Homo sapiens PPP2R1B Serine/threonine-protein phosphatase 2A 65 kDa regulatory subunit A beta isoform (entries 1 to 223 of 671)

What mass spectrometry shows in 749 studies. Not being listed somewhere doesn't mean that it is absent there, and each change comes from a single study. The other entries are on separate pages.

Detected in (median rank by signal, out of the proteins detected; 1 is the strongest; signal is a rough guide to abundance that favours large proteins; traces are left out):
• BJ fibroblasts | rank 160 of 2500 (1 study)
• blood | rank 340 of 3400 (1 study)
• reticulocytes | rank 210 of 1200 (1 study)
• temporal lobe | rank 410 of 3800 (1 study)
• SEM cells | rank 670 of 8100 (1 study)
• medulla oblongata | rank 480 of 2900 (1 study)
• NCI-H929 cells | rank 870 of 8500 (1 study)
• frontal cortex | rank 750 of 5300 (2 studies, 740 to 760)
• testis | rank 640 of 3900 (2 studies, 510 to 780)
• OCI-Ly1 cells | rank 1000 of 7900 (1 study)
• occipital cortex | rank 720 of 3800 (1 study)
• vertebral bone | rank 230 of 360 (1 study)
• pancreatic β-like cell spheroids | rank 600 of 2400 (1 study)
• pancreatic stellate cells | rank 810 of 4200 (1 study)
• iPSC-derived midbrain progenitor cells | rank 1000 of 6700 (1 study)
• decidua | rank 550 of 1900 (1 study)
• bone marrow reticulocytes | rank 530 of 1700 (1 study)
• red blood cells | rank 380 of 800 (2 studies, 310 to 450)
• astrocytes | rank 850 of 4000 (3 studies, 550 to 3500)
• cortical plate | rank 700 of 2600 (1 study)
• cultured breast cell line | rank 1200 of 6900 (1 study)
• BT12 cells | rank 690 of 2400 (1 study)
• parietal cortex | rank 880 of 3700 (1 study)
• ventricular zone | rank 730 of 2600 (1 study)
• JeKo-1 cells | rank 1100 of 5500 (1 study)
• OV81.2 cells | rank 1200 of 7200 (1 study)
• ovary | rank 720 of 2300 (1 study)
• low-grade serous ovarian cancer cells | rank 900 of 3400 (1 study)
• cholangiocytes | rank 1400 of 7500 (1 study)
• Jurkat cells | rank 1200 of 5600 (19 studies, middle half 970 to 1400)
• anus | rank 840 of 2600 (1 study)
• LS180 cells | rank 1700 of 11000 (1 study)
• SKM-1 cells | rank 1300 of 6000 (1 study)
• HFFF-TERT fibroblasts (Homo sapiens with human cytomegalovirus) | rank 1300 of 5800 (1 study)
• MelJuSo cells | rank 1400 of 6700 (1 study)
• GSC456 glioblastoma stem cells | rank 1400 of 7000 (1 study)
• MDA-MB-231-LM2 cells | rank 1300 of 5600 (1 study)
• cultured cancer cells | rank 1600 of 8300 (1 study)
• A1847 cells | rank 1200 of 4400 (1 study)
• urothelial cells (Homo sapiens with BK polyomavirus) | rank 1600 of 7500 (1 study)
• seminal vesicle | rank 770 of 1800 (1 study)
• fibroblasts (Homo sapiens with human cytomegalovirus) | rank 1500 of 6600 (1 study)
• LS1034 cells | rank 1600 of 7900 (1 study)
• CCRF-CEM cells | rank 1100 of 3600 (1 study)
• neuroblastoma cells | rank 1200 of 3800 (1 study)
• adrenal gland | rank 1100 of 3600 (1 study)
• NALM-6 cells | rank 1700 of 8100 (1 study)
• urothelial cells | rank 1600 of 7500 (1 study)
• K029A cells | rank 1600 of 6600 (1 study)
• hCMEC/D3 cells | rank 1400 of 5500 (2 studies, 1400 to 1500)
• urinary bladder | rank 770 of 1600 (1 study)
• U2OS cells | rank 1400 of 5400 (17 studies, middle half 1000 to 2300)
• 1321N1 cells | rank 2100 of 11000 (1 study)
• Caco-2 cells (Homo sapiens with Severe acute respiratory syndrome coronavirus 2) | rank 1400 of 5100 (4 studies, 910 to 3000)
• NT2 cells | rank 1600 of 6100 (2 studies, 990 to 2100)
• fibroblasts (Homo sapiens with Murine respirovirus) | rank 1700 of 7300 (1 study)
• CD4+CCR6+ T cells | rank 1400 of 5000 (1 study)
• Caco-2 cells | rank 1500 of 5200 (5 studies, 1000 to 2900)
• THP-1 cells (Homo sapiens with Semliki Forest virus) | rank 1400 of 4900 (1 study)
• KARPAS-45 cells | rank 1200 of 3400 (1 study)
• SK-N-BE(2) cells | rank 1700 of 6600 (2 studies, 1200 to 2100)
• HFFF-TERT fibroblasts (Homo sapiens with Vaccinia virus) | rank 1700 of 6900 (2 studies, 1600 to 1900)
• Panc-1 cells | rank 1600 of 6200 (6 studies, 1100 to 2700)
• HPB-ALL cells | rank 1200 of 3200 (1 study)
• K562 cells | rank 1600 of 5900 (23 studies, middle half 1400 to 2200)
• HMC3 cells | rank 1900 of 8100 (2 studies, 1300 to 2500)
• tonsil | rank 1000 of 2200 (1 study)
• GP2d cells | rank 1700 of 6200 (1 study)
• BLM cells | rank 1900 of 7700 (1 study)
• HFFF-TERT fibroblasts | rank 1800 of 6900 (2 studies, 1700 to 1900)
• A673 cells | rank 1700 of 5900 (2 studies, 1200 to 2100)
• T-ALL cells | rank 1900 of 7500 (1 study)
• PEER cells | rank 1300 of 3400 (1 study)
• LS174T cells | rank 1500 of 4700 (2 studies, 1400 to 1700)
• hepatic progenitor cells | rank 1300 of 3400 (1 study)
• blood neutrophils | rank 1400 of 4300 (4 studies, 640 to 1800)
• sperm | rank 1400 of 4000 (7 studies, 970 to 2000)
• RS4;11 cells | rank 1700 of 5800 (1 study)
• MOLT-4 cells | rank 1600 of 5600 (2 studies, 1600 to 1700)
• Ewing sarcoma xenograft tumors (Homo sapiens with Mus musculus) | rank 1700 of 5600 (1 study)
• semen | rank 950 of 1800 (1 study)
• Ramos cells | rank 1700 of 5500 (4 studies, 1100 to 2200)
• MAST109 cells | rank 2100 of 8700 (1 study)
• ALL-SIL cells | rank 1300 of 3300 (1 study)
• PNT1A cells | rank 1600 of 5300 (1 study)
• Mast97 cells | rank 2100 of 8700 (1 study)
• prostate | rank 1100 of 2500 (1 study)
• P12-ICHIKAWA cells | rank 1300 of 3300 (1 study)
• U251 cells | rank 1900 of 6600 (2 studies, 840 to 2900)
• neural progenitor cells | rank 2000 of 7500 (2 studies)
• iPSC-derived neural stem cells (Homo sapiens with Dengue virus) | rank 900 of 1500 (1 study)
• iPSC-derived neural stem cells | rank 900 of 1500 (1 study)
• 293T cells (Homo sapiens with Severe acute respiratory syndrome coronavirus 2) | rank 2000 of 7600 (1 study)
• lymphoma cell lines | rank 2200 of 9100 (1 study)
• KBM-7 cells | rank 2000 of 7500 (1 study)
• iPSC-derived neural stem cells (Homo sapiens with Zika virus) | rank 900 of 1500 (1 study)
• MM6 cells | rank 1800 of 5900 (1 study)
• SQ20B cells | rank 1300 of 3200 (1 study)
• LX-2 cells | rank 2000 of 7300 (2 studies, 2000 to 2100)
• placenta | rank 1200 of 2500 (1 study)
• MOLT-16 cells | rank 1400 of 3400 (1 study)
• 293T cells | rank 2100 of 7600 (1 study)
• OVCAR-3 cells | rank 2200 of 8700 (2 studies, 2000 to 2400)
• trophoblast stem cells | rank 1700 of 5200 (2 studies, 1200 to 2300)
• mature monocyte-derived dendritic cells (Homo sapiens with human herpesvirus 1) | rank 1500 of 3800 (1 study)
• HLE-B3 cells | rank 1700 of 4600 (1 study)
• QBI-293 cells | rank 2000 of 7000 (1 study)
• HFFF-TERT fibroblasts (Homo sapiens with Human betaherpesvirus 5) | rank 2000 of 7000 (2 studies, 1600 to 2400)
• lung microvascular endothelial cells | rank 1700 of 4600 (1 study)
• iPS cells | rank 1500 of 3800 (4 studies, 1100 to 2500)
• imBMEP-A cells | rank 1500 of 3500 (1 study)
• fibroblasts (Homo sapiens with Human betaherpesvirus 5) | rank 2100 of 6900 (1 study)
• embryonic stem cells | rank 2100 of 7200 (5 studies, 1100 to 2700)
• MCF10A cells | rank 2100 of 7300 (4 studies, 720 to 2900)
• appendix | rank 1100 of 2000 (1 study)
• MDA-MB-468 cells | rank 2000 of 6200 (4 studies, 1100 to 2500)
• BJ-5ta cells | rank 2000 of 6400 (1 study)
• DLD-1 cells | rank 1600 of 4200 (8 studies, middle half 1500 to 2000)
• H9 embryonic stem cells | rank 1700 of 4600 (1 study)
• HMy2.C1R cells | rank 2200 of 7700 (1 study)
• KCNR cells | rank 2400 of 8700 (1 study)
• KG-1a cells | rank 2000 of 6000 (1 study)
• HEL92.1.7 cells | rank 1900 of 5800 (1 study)
• ML-2 cells | rank 1900 of 5800 (1 study)
• PLB-985 cells | rank 2000 of 5900 (1 study)
• medulloblastoma | rank 2200 of 7200 (1 study)
• SK-MEL-2 cells | rank 2100 of 6600 (1 study)
• thyroid | rank 1200 of 2200 (1 study)
• SK-N-BE(2) cells (Homo sapiens with Human alphaherpesvirus 3) | rank 1900 of 5600 (1 study)
• activated CD4+ T cells | rank 1500 of 3400 (1 study)
• SIG-M5 cells | rank 2000 of 5800 (1 study)
• fibroblasts | rank 2200 of 7000 (4 studies, 1700 to 2300)
• HBEC3-KT cells | rank 1800 of 4600 (1 study)
• hematopoietic stem cells | rank 1600 of 3500 (1 study)
• BT-549 cells | rank 1900 of 4800 (3 studies, 1800 to 2600)
• Huh7 cells | rank 2300 of 7400 (9 studies, middle half 2200 to 2300)
• monocyte-derived mature dendritic cells (Homo sapiens with Human alphaherpesvirus 1) | rank 1700 of 3900 (1 study)
• SUP-T1 cells | rank 1400 of 2700 (2 studies, 1200 to 1600)
• DU145 cells | rank 2100 of 6200 (2 studies, 1800 to 2400)
• OVCAR-8 cells | rank 2200 of 6300 (2 studies, 1600 to 2700)
• C1R cells | rank 1300 of 2200 (1 study)
• placenta barrier model | rank 2300 of 7000 (1 study)
• UT-7 cells | rank 2100 of 5900 (1 study)
• HSB-2 cells | rank 1600 of 3300 (1 study)
• cancer cell lines | rank 2300 of 6900 (2 studies, 1700 to 2800)
• A2780 cells | rank 2400 of 7600 (2 studies, 1500 to 3200)
• NCI-H1568 cells | rank 2300 of 7200 (1 study)
• Huh7 cells (Homo sapiens with SARS coronavirus) | rank 2200 of 6500 (1 study)
• Mono-Mac-6 cells | rank 2100 of 6000 (1 study)
• Huh1 cells | rank 2100 of 5900 (2 studies, 720 to 3500)
• MM.1S cells | rank 2100 of 5900 (7 studies, 700 to 2600)
• mature monocyte-derived dendritic cells (Homo sapiens with human herpesvirus 2) | rank 1700 of 3800 (1 study)
• RT-112 cells | rank 1400 of 2600 (1 study)
• HEK293 cells | rank 2300 of 6800 (36 studies, middle half 1700 to 3500)
• brain microvascular endothelial cells | rank 1900 of 4500 (4 studies, 1000 to 2800)
• ME-1 cells | rank 2100 of 5800 (1 study)
• lymph node | rank 1200 of 2000 (1 study)
• renal proximal tubular epithelial cells (Homo sapiens with BK polyomavirus) | rank 2400 of 7500 (1 study)
• HMEC-1 cells | rank 1600 of 3300 (1 study)
• T24 cells | rank 1900 of 4400 (4 studies, 1600 to 2900)
• Calu-3 cells | rank 2400 of 7400 (1 study)
• Huh7 cells (Homo sapiens with Severe acute respiratory syndrome coronavirus 2) | rank 2200 of 5900 (2 studies, 2000 to 2300)
• SW480 cells | rank 2300 of 6700 (8 studies, middle half 2000 to 3100)
• AC16 cells (Homo sapiens with Severe acute respiratory syndrome coronavirus 2) | rank 1900 of 4400 (1 study)
• SD-1 cells | rank 2200 of 5700 (1 study)
• endothelial cells | rank 1900 of 4300 (1 study)
• HAP1 cells | rank 2400 of 7100 (11 studies, middle half 2100 to 2900)
• PL-21 cells | rank 2200 of 5700 (1 study)
• monocyte-derived mature dendritic cells (Homo sapiens with Human alphaherpesvirus 2) | rank 1800 of 3900 (1 study)
• RKO cells | rank 2200 of 5900 (7 studies, 940 to 4200)
• HaCaT cells | rank 2400 of 7100 (4 studies, 2400 to 2600)
• SU.86.86 cells | rank 2600 of 7900 (1 study)
• cancer-associated fibroblasts | rank 2400 of 6700 (2 studies, 2100 to 2700)
• HEK293T cells | rank 2200 of 5700 (35 studies, middle half 1700 to 2800)
• renal proximal tubular epithelial cells | rank 2500 of 7500 (1 study)
• Ewing sarcoma cells | rank 2500 of 7300 (1 study)
• induced pluripotent stem cells | rank 2500 of 7500 (16 studies, middle half 2000 to 3200)
• H460 cells | rank 2000 of 4800 (2 studies)
• A431 cells | rank 2600 of 8000 (2 studies, 2400 to 2700)
• LM2 cells | rank 2500 of 7400 (1 study)
• SNU-423 cells | rank 2400 of 6600 (1 study)
• HL-60 cells | rank 2200 of 5700 (3 studies, 1700 to 2200)
• PANC-1 and stellate cell co-culture | rank 1400 of 2200 (1 study)
• AsPC-1 cells | rank 2100 of 5300 (2 studies, 2100 to 2200)
• PSN1 cells | rank 2800 of 8900 (1 study)
• hepatocyte-like cells | rank 1700 of 3300 (1 study)
• HEK293T cells (Homo sapiens with Severe acute respiratory syndrome coronavirus 2) | rank 2100 of 5200 (1 study)
• UM-UC-3 cells | rank 1900 of 4100 (2 studies, 1800 to 2000)
• LN-18 cells | rank 1400 of 2300 (1 study)
• SK-MEL-147 cells | rank 2600 of 8000 (1 study)
• SK-MEL-239 cells | rank 2000 of 4700 (1 study)
• OECM-1 cells | rank 2400 of 6700 (1 study)
• embryoid bodies | rank 2500 of 7200 (1 study)
• COR-L24 cells | rank 2700 of 8500 (1 study)
• Patu-T cells | rank 1600 of 2800 (1 study)
• RC-K8 cells | rank 2600 of 7800 (1 study)
• neural stem cells | rank 2700 of 8400 (2 studies, 2000 to 3500)
• JJN-3 cells | rank 2800 of 8400 (1 study)
• LOUCY cells | rank 1800 of 3600 (1 study)
• iPSC-derived myoblasts | rank 2300 of 5700 (1 study)
• SW48 cells | rank 1800 of 3400 (1 study)
• tumor pericytes | rank 2300 of 5600 (1 study)
• Huh7 xenograft tumor (Homo sapiens with Mus musculus) | rank 2000 of 4400 (1 study)
• coronary artery smooth muscle cells | rank 1900 of 3800 (1 study)
• hESC-derived organoids | rank 2600 of 7200 (1 study)
• colorectal cancer organoids | rank 2400 of 6300 (2 studies, 2400 to 2500)
• MIA PaCa-2 cells | rank 2300 of 5600 (10 studies, middle half 2000 to 3200)
• CHME3 cells | rank 1900 of 3800 (1 study)
• NT2-D1 cells | rank 2100 of 4800 (1 study)
• D283 Med cells | rank 3000 of 9600 (1 study)
• monocyte-derived mature dendritic cells | rank 1900 of 3900 (1 study)
• NB1 cells | rank 2800 of 8300 (2 studies, 2400 to 3200)
• HEL cells | rank 2300 of 5500 (1 study)
• osteosarcoma cells | rank 2600 of 7100 (1 study)
• patient-derived tumoroids | rank 2500 of 6600 (1 study)
• Huh7 cells (Homo sapiens with MERS coronavirus) | rank 2600 of 6900 (1 study)
• pluripotent stem cells | rank 2300 of 5600 (1 study)
• skin organoid epidermis | rank 2600 of 7100 (1 study)
• A549-ACE2 cells | rank 2400 of 5700 (2 studies, 1800 to 3000)
• OCI cells | rank 1700 of 2900 (1 study)
• THP-1 cells | rank 2300 of 5100 (11 studies, middle half 1500 to 2900)
• C-28/I2 cells | rank 1900 of 3800 (1 study)
• MFM223 and MDA-MB-231 cells | rank 2600 of 6900 (1 study)